# Selenoi (Selenoprotein I) in Rattus norvegicus

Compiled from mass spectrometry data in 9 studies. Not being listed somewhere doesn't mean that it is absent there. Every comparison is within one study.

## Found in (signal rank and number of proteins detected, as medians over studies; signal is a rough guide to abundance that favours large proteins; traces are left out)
* cultured neuronal cells [rank 2300 of 6300 (1 study)]
* hippocampus [rank 2500 of 4800 (1 study)]
* bone marrow mesenchymal stromal cells [rank 3700 of 7300 (1 study)]
* heart [rank 3600 of 5500 (2 studies, 3200 to 4000)]
* frontal cortex [rank 4100 of 6700 (1 study)]
* INS-1E cells [rank 5300 of 10000 (1 study)]

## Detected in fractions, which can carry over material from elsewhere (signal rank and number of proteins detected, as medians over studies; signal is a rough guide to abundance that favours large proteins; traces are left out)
* liver, microsomes [rank 1100 of 5400 (1 study)]

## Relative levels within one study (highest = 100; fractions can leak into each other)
* fractions of INS-1E cells: membranes 100, whole 50, nucleus 20

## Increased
* angiotumoroids of primary rat breast tumor cells co-cultured with adipose-derived microvascular fragments in low-attachment culture vs spheroids of rat adipose-derived microvascular fragments grown in low-attachment culture; angiotumoroid (tumor cells plus microvascular fragments) vs microvascular fragment spheroid: 1.6-fold (n=4)

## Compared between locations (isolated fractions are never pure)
* Rattus norvegicus INS-1E cells; membrane fraction vs total lysate: 1.6-fold higher (n=3)
* Rattus norvegicus INS-1E cells; nucleus vs total lysate: 2.6-fold lower (n=3)